Lipid changes in tibialis anterior muscle of mdx/mTR dystrophic mice versus wild type (negative-ion mode)

mdx mice lack dystrophin because of a nonsense mutation in the Dmd gene. mTR mice lack the RNA component of telomerase, so their telomeres shorten over generations. Crossing the two lines impairs muscle stem cell renewal and gives a more severe dystrophy that resembles human Duchenne muscular dystrophy. Tibialis anterior muscles from these mice and from wild-type mice were compared by negative-mode reversed-phase lipidomics.

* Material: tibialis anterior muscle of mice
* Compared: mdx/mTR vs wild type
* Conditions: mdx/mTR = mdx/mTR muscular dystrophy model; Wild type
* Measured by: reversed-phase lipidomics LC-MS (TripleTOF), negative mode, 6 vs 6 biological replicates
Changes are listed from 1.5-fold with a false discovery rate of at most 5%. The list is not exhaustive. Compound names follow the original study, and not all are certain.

Of 178 compounds compared, 22 were higher and 20 lower in “mdx/mTR” than in “Wild type”.

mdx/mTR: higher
* PG 42:10: 4.1-fold
* PG 40:8: 3.3-fold
* PG 38:7: 3-fold
* PG 42:9: 2.8-fold
* PE 36:1: 2.5-fold
* PG 40:7: 2.5-fold
* PG 44:11: 2.5-fold
* PI 36:4: 2.4-fold
* PG 36:3: 2.2-fold
* PG 44:12: 2.1-fold
* PE 40:4: 2-fold
* PI 36:2: 1.9-fold
* PI 38:5: 1.9-fold
* FA 24:2: 1.8-fold
* CL 72:5: 1.8-fold
* PG 38:4: 1.8-fold
* PG 38:5: 1.7-fold
* PG 40:5: 1.6-fold
* PS 38:4: 1.6-fold
* PI 40:5: 1.6-fold
* PS 40:5: 1.5-fold
* PE P-36:5: 1.5-fold

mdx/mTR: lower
* PC 39:8: 3-fold
* PC 44:12: 2.2-fold
* FA 18:2: 2.2-fold
* Cer 18:1;O2/22:0: 2.1-fold
* PE P-38:1: 2.1-fold
* CL 74:10: 2-fold
* CL 76:11: 1.9-fold
* PC 33:1: 1.9-fold
* PE P-42:6: 1.8-fold
* FA 20:2: 1.8-fold
* PE 44:12: 1.7-fold
* PE 42:11: 1.7-fold
* FA 18:1: 1.7-fold
* CL 76:12: 1.6-fold
* PC 41:6: 1.6-fold
* PE 40:10: 1.6-fold
* FA 20:1: 1.5-fold
* PC 42:1: 1.5-fold
* PE 41:6: 1.5-fold
* PE 40:6: 1.5-fold

The largest increases are in phosphatidylglycerols with long, highly polyunsaturated chains, together with several phosphatidylinositols. Several polyunsaturated cardiolipins, along with free linoleic acid, are lower. Dystrophic muscle contains necrotic and regenerating fibres, inflammatory cells and fibrotic or fatty tissue, so some of these differences may reflect a changed tissue composition rather than changes inside muscle fibres.